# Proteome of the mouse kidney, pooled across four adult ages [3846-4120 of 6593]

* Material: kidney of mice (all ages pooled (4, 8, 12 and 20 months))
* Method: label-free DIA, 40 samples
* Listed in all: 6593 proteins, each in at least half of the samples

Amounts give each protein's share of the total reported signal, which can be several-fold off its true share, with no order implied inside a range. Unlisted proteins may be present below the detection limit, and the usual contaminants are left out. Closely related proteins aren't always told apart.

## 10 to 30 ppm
* Aars2 (Alanine--tRNA ligase, mitochondrial)
* Adcy6 (Adenylate cyclase type 6)
* Akr1c6 (Estradiol 17 beta-dehydrogenase 5)
* Aoah (Acyloxyacyl hydrolase)
* Arvcf (Splicing regulator ARVCF)
* Atxn2 (Ataxin-2)
* Bad (Bcl2-associated agonist of cell death)
* Bin1 (Myc box-dependent-interacting protein 1)
* Bloc1s3 (Biogenesis of lysosome-related organelles complex 1 subunit 3)
* Cacna2d1 (Voltage-dependent calcium channel subunit alpha-2/delta-1)
* Cavin3 (Caveolae-associated protein 3)
* Cd74 (H-2 class II histocompatibility antigen gamma chain)
* Chac2 (Putative glutathione-specific gamma-glutamylcyclotransferase 2)
* Commd10 (COMM domain-containing protein 10)
* Cox16 (Cytochrome c oxidase assembly protein COX16 homolog, mitochondrial)
* Cpsf7 (Cleavage and polyadenylation specificity factor subunit 7)
* Cuedc2 (CUE domain-containing protein 2)
* Dhx30 (ATP-dependent RNA helicase DHX30)
* Dip2c (Dip2c protein)
* Exoc6 (Exocyst complex component 6)
* Extl2 (Exostosin-like 2)
* F9 (Coagulation factor IX)
* Fam114a2 (Protein FAM114A2)
* Fam241b (Protein FAM241B)
* Flvcr2 (Choline/ethanolamine transporter FLVCR2)
* Fmnl1 (Formin-like protein 1)
* Gnpat (Dihydroxyacetone phosphate acyltransferase)
* Grb7 (Growth factor receptor-bound protein 7)
* H2-Aa (H-2 class II histocompatibility antigen, A-B alpha chain)
* Hsd3b2 (3 beta-hydroxysteroid dehydrogenase/Delta 5-->4-isomerase type 2)
* Irf2bpl (Probable E3 ubiquitin-protein ligase IRF2BPL)
* Itgb5 (Integrin beta-5)
* Limch1 (LIM and calponin homology domains-containing protein 1)
* Map2k4 (Dual specificity mitogen-activated protein kinase kinase 4)
* Mgat1 (Alpha-1,3-mannosyl-glycoprotein 2-beta-N-acetylglucosaminyltransferase)
* Mlst8 (Target of rapamycin complex subunit LST8)
* Mrps18a (Large ribosomal subunit protein mL66)
* Naglu (Alpha-N-acetylglucosaminidase)
* Ncbp2 (Nuclear cap-binding protein subunit 2)
* Necap2 (Adaptin ear-binding coat-associated protein 2)
* Ngef (Ephexin-1)
* Ntpcr (Cancer-related nucleoside-triphosphatase homolog)
* P2rx4 (P2X purinoceptor 4)
* Parp3 (Protein mono-ADP-ribosyltransferase PARP3)
* Pelp1 (Proline-, glutamic acid- and leucine-rich protein 1)
* Pex26 (Peroxisome assembly protein 26)
* Pgghg (Protein-glucosylgalactosylhydroxylysine glucosidase)
* Pik3r4 (Phosphoinositide 3-kinase regulatory subunit 4)
* Pitpnc1 (Cytoplasmic phosphatidylinositol transfer protein 1)
* Polr2a (DNA-directed RNA polymerase II subunit RPB1)
* Ppp1r11 (E3 ubiquitin-protein ligase PPP1R11)
* Ppp2r5c (Serine/threonine-protein phosphatase 2A 56 kDa regulatory subunit gamma isoform)
* Prrc2c (Protein PRRC2C)
* Psmd10 (26S proteasome non-ATPase regulatory subunit 10)
* Psme4 (Proteasome activator complex subunit 4)
* Psmf1 (Proteasome inhibitor PI31 subunit)
* Ptgis (Prostacyclin synthase)
* Pum2 (Pumilio homolog 2)
* Rab24 (Ras-related protein Rab-24)
* Rae1 (mRNA export factor)
* Rbms1 (RNA-binding motif, single-stranded-interacting protein 1)
* Rpl22l1 (Ribosomal protein eL22-like 1)
* Safb2 (Scaffold attachment factor B2)
* Sfrp1 (Secreted frizzled-related protein 1)
* Sil1 (Nucleotide exchange factor SIL1)
* Slc12a4 (Solute carrier family 12 member 4)
* Slc35a1 (CMP-sialic acid transporter)
* Slc9a6 (Sodium/hydrogen exchanger 6)
* Smarcd2 (SWI/SNF-related matrix-associated actin-dependent regulator of chromatin subfamily D member 2)
* Sorl1 (Sortilin-related receptor)
* Spryd7 (SPRY domain-containing protein 7)
* St8sia1 (Alpha-N-acetylneuraminide alpha-2,8-sialyltransferase)
* Stmn2 (Stathmin-2)
* Sts (Steryl-sulfatase)
* Stx5 (Syntaxin-5)
* Svil (Supervillin)
* Them7 (Novel Thioesterase superfamily domain and Saposin A-type domain containing protein (0610012H03Rik))
* Thsd7a (Thrombospondin type-1 domain-containing protein 7A)
* Tktl2 (Transketolase-like protein 2)
* Tomm40l (Mitochondrial import receptor subunit TOM40B)
* Tradd (Tumor necrosis factor receptor type 1-associated DEATH domain protein)
* Tstd3 (Thiosulfate sulfurtransferase/rhodanese-like domain-containing protein 3)
* Ttc39c (Tetratricopeptide repeat protein 39C)
* Tubb4a (Tubulin beta-4A chain)
* Uaca (Uveal autoantigen with coiled-coil domains and ankyrin repeats)
* Uprt (Uracil phosphoribosyltransferase homolog)
* Vac14 (Protein VAC14 homolog)
* Washc3 (WASH complex subunit 3)
* Wdr7 (WD repeat-containing protein 7)
* Xpo5 (Exportin-5)
* Yif1b (Protein YIF1B)

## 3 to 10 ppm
* Abcd1 (ATP-binding cassette sub-family D member 1)
* Abcd4 (Lysosomal cobalamin transporter ABCD4)
* Ablim1 (Actin-binding LIM protein 1)
* Abr (Active breakpoint cluster region-related protein)
* Acot6 (Acyl-coenzyme A thioesterase 6)
* Akap12 (A-kinase anchor protein 12)
* Akap8 (A-kinase anchor protein 8)
* Ampd2 (AMP deaminase 2)
* Ank2 (Ankyrin-2)
* Apob (Apolipoprotein B-100)
* Arhgef2 (Rho guanine nucleotide exchange factor 2)
* Arr3 (Arrestin-C)
* Atg7 (Ubiquitin-like modifier-activating enzyme ATG7)
* Atp12a (Potassium-transporting ATPase alpha chain 2)
* Atp1a3 (Sodium/potassium-transporting ATPase subunit alpha-3)
* AW551984 (Expressed sequence AW551984)
* Bcas2 (Pre-mRNA-splicing factor SPF27)
* Bet1 (BET1 homolog)
* Bst2 (Bone marrow stromal antigen 2)
* Ca5a (Carbonic anhydrase 5A, mitochondrial)
* Camk1 (Calcium/calmodulin-dependent protein kinase type 1)
* Camsap3 (Calmodulin-regulated spectrin-associated protein 3)
* Cbr2 (Carbonyl reductase [NADPH] 2)
* Ccny (Cyclin-Y)
* Cdk4 (Cyclin-dependent kinase 4)
* Ceacam1 (Cell adhesion molecule CEACAM1)
* Chchd5 (Coiled-coil-helix-coiled-coil-helix domain-containing protein 5)
* Ciao3 (Cytosolic iron-sulfur assembly component 3)
* Clcc1 (Chloride channel CLIC-like protein 1)
* Clns1a (Methylosome subunit pICln)
* Cnot10 (CCR4-NOT transcription complex subunit 10)
* Cnp (2',3'-cyclic-nucleotide 3'-phosphodiesterase)
* Cox11 (Cytochrome c oxidase assembly protein COX11, mitochondrial)
* Cracdl (Capping protein-inhibiting regulator of actin-like)
* Crb3 (Protein crumbs homolog 3)
* Ctnnbl1 (Beta-catenin-like protein 1)
* Cwh43 (PGAP2-interacting protein)
* Cxadr (Coxsackievirus and adenovirus receptor homolog)
* Cybc1 (Cytochrome b-245 chaperone 1)
* Dgat1 (Diacylglycerol O-acyltransferase 1)
* Dhcr7 (7-dehydrocholesterol reductase)
* Dhrs7 (Dehydrogenase/reductase SDR family member 7)
* Dmac1 (Distal membrane-arm assembly complex protein 1)
* Efnb1 (Ephrin-B1)
* Eif2b2 (Translation initiation factor eIF2B subunit beta)
* Elmo2 (Engulfment and cell motility protein 2)
* Elp3 (Elongator complex protein 3)
* Entpd2 (Ectonucleoside triphosphate diphosphohydrolase 2)
* Exosc8 (Exosome complex component RRP43)
* Fam3c (Protein FAM3C)
* Farp2 (FERM, ARHGEF and pleckstrin domain-containing protein 2)
* Fmnl3 (Formin-like protein 3)
* Fmr1 (Fragile X messenger ribonucleoprotein 1)
* Frg1 (Protein FRG1)
* Frmd8 (FERM domain-containing protein 8)
* Ftcd (Formimidoyltransferase-cyclodeaminase)
* Galnt1 (Polypeptide N-acetylgalactosaminyltransferase 1)
* Gas6 (Growth arrest-specific protein 6)
* Gbf1 (Golgi-specific brefeldin A-resistance guanine nucleotide exchange factor 1)
* Gdpd3 (Lysophospholipase D GDPD3)
* Gga2 (ADP-ribosylation factor-binding protein GGA2)
* Gigyf2 (GRB10-interacting GYF protein 2)
* Gm4952 (Glycine N-acyltransferase-like protein)
* Gne (Bifunctional UDP-N-acetylglucosamine 2-epimerase/N-acetylmannosamine kinase)
* Gpkow (G-patch domain and KOW motifs-containing protein)
* Gtf2a1 (Transcription initiation factor IIA subunit 1)
* Gtpbp10 (GTP-binding protein 10)
* Hectd1 (E3 ubiquitin-protein ligase HECTD1)
* Hikeshi (Protein Hikeshi)
* Hnf1a (Hepatocyte nuclear factor 1-alpha)
* Hypk (Huntingtin-interacting protein K)
* Ifi211 (Interferon-activable protein 211)
* Igfbp5 (Insulin-like growth factor-binding protein 5)
* Igkv12-44 (Immunoglobulin kappa variable 12-44)
* Inpp5b (Type II inositol 1,4,5-trisphosphate 5-phosphatase)
* Itfg1 (T-cell immunomodulatory protein)
* Kap (Kidney androgen-regulated protein)
* Kif1b (Kinesin-like protein KIF1B)
* Kif21a (Kinesin-like protein KIF21A)
* Klc2 (Kinesin light chain 2)
* Lias (Lipoyl synthase, mitochondrial)
* Lmf1 (Lipase maturation factor 1)
* Lsm2 (U6 snRNA-associated Sm-like protein LSm2)
* Luc7l3 (Luc7-like protein 3)
* Lztfl1 (Leucine zipper transcription factor-like protein 1)
* Mbd2 (Methyl-CpG-binding domain protein 2)
* Mfsd10 (Major facilitator superfamily domain-containing protein 10)
* Mia3 (Transport and Golgi organization protein 1 homolog)
* Mmrn2 (Multimerin-2)
* Mogat1 (2-acylglycerol O-acyltransferase 1)
* Mroh1 (Maestro heat-like repeat-containing protein family member 1)
* Mrpl30 (Large ribosomal subunit protein uL30m)
* Mrps12 (Small ribosomal subunit protein uS12m)
* Mtmr12 (Myotubularin-related protein 12)
* Naa25 (N-alpha-acetyltransferase 25, NatB auxiliary subunit)
* Naa50 (N-alpha-acetyltransferase 50)
* Nub1 (NEDD8 ultimate buster 1)
* Nup58 (Nucleoporin p58/p45)
* Nup88 (Nuclear pore complex protein Nup88)
* Nxf1 (Nuclear RNA export factor 1)
* Obp1b (Odorant-binding protein 1b)
* Ociad2 (OCIA domain-containing protein 2)
* Ogn (Mimecan)
* Pald1 (Paladin)
* Pdf (Peptide deformylase, mitochondrial)
* Pex10 (Peroxisome biogenesis factor 10)
* Pgm5 (Phosphoglucomutase-like protein 5)
* Pin4 (Peptidyl-prolyl cis-trans isomerase NIMA-interacting 4)
* Pkn1 (Serine/threonine-protein kinase N1)
* Plpp2 (Phospholipid phosphatase 2)
* Plscr3 (Phospholipid scramblase 3)
* Poglut1 (Protein O-glucosyltransferase 1)
* Pon2 (Serum paraoxonase/arylesterase 2)
* Ppp1r12c (Protein phosphatase 1 regulatory subunit 12C)
* Ppp1r1b (Protein phosphatase 1 regulatory subunit 1B)
* Prkca (Protein kinase C alpha type)
* Prpf4 (U4/U6 small nuclear ribonucleoprotein Prp4)
* Ptk7 (Inactive tyrosine-protein kinase 7)
* Ptpn9 (Tyrosine-protein phosphatase non-receptor type 9)
* Ptprg (Receptor-type tyrosine-protein phosphatase gamma)
* Q5EBG8 (Uncharacterized protein C1orf50 homolog)
* Rab25 (Ras-related protein Rab-25)
* Rab3gap1 (Rab3 GTPase-activating protein catalytic subunit)
* Rabep2 (Rab GTPase-binding effector protein 2)
* Ralgapb (Ral GTPase-activating protein subunit beta)
* Reps2 (RalBP1-associated Eps domain-containing protein 2)
* Rhod (Rho-related GTP-binding protein RhoD)
* Rpe (Ribulose-phosphate 3-epimerase)
* Rpia (Ribose-5-phosphate isomerase)
* Rrm1 (Ribonucleoside-diphosphate reductase large subunit)
* Rwdd1 (RWD domain-containing protein 1)
* Saraf (Store-operated calcium entry-associated regulatory factor)
* Scamp5 (Secretory carrier-associated membrane protein 5)
* Selenoh (Selenoprotein H)
* Selenop (Selenoprotein P)
* Sestd1 (SEC14 domain and spectrin repeat-containing protein 1)
* Sim1 (Single-minded homolog 1)
* Slc13a2 (Solute carrier family 13 member 2)
* Slc16a10 (Monocarboxylate transporter 10)
* Smad4 (Mothers against decapentaplegic homolog 4)
* Smpd4 (Sphingomyelin phosphodiesterase 4)
* Smtn (Smoothelin)
* Snrpb2 (U2 small nuclear ribonucleoprotein B'')
* Spns1 (Protein spinster homolog 1)
* Spon1 (Spondin-1)
* Srsf11 (Serine and arginine-rich-splicing factor 11)
* Stim1 (Stromal interaction molecule 1)
* Stk4 (Serine/threonine-protein kinase 4)
* Strip1 (Striatin-interacting protein 1)
* Strn (Striatin)
* Stub1 (E3 ubiquitin-protein ligase CHIP)
* Stxbp6 (Syntaxin-binding protein 6)
* Sult1a1 (Sulfotransferase 1A1)
* Tacc1 (Transforming acidic coiled-coil-containing protein 1)
* Tatdn1 (Deoxyribonuclease TATDN1)
* Tcirg1 (V-type proton ATPase subunit a)
* Tesc (Calcineurin B homologous protein 3)
* Tfb1m (Dimethyladenosine transferase 1, mitochondrial)
* Tfip11 (Tuftelin-interacting protein 11)
* Thbd (Thrombomodulin)
* Thoc2 (THO complex subunit 2)
* Timm17a (Mitochondrial import inner membrane translocase subunit Tim17-A)
* Tmem102 (Transmembrane protein 102)
* Tmtc3 (Protein O-mannosyl-transferase TMTC3)
* Tp53bp2 (Apoptosis-stimulating of p53 protein 2)
* Trim47 (E3 ubiquitin-protein ligase TRIM47)
* Txndc9 (Thioredoxin domain-containing protein 9)
* Ube2e2 (Ubiquitin-conjugating enzyme E2 E2)
* Ugt1a6 (UDP-glucuronosyltransferase 1A6)
* Vamp7 (Vesicle-associated membrane protein 7)
* Vipas39 (Spermatogenesis-defective protein 39 homolog)
* Vps33a (Vacuolar protein sorting-associated protein 33A)
* Vps50 (Syndetin)
* Vps53 (Vacuolar protein sorting-associated protein 53 homolog)
* Vrk1 (Serine/threonine-protein kinase VRK1)
* Vrk3 (Serine/threonine-protein kinase VRK3)
* Wdr11 (WD repeat-containing protein 11)
* Wdr33 (pre-mRNA 3' end processing protein WDR33)
* Wdr81 (WD repeat-containing protein 81)
* Ybx3 (Y-box-binding protein 3)
* Yipf3 (Protein YIPF3)
* Ythdf2 (YTH domain-containing family protein 2)
* Znf609 (Zinc finger protein 609)
* Znfx1 (NFX1-type zinc finger-containing protein 1)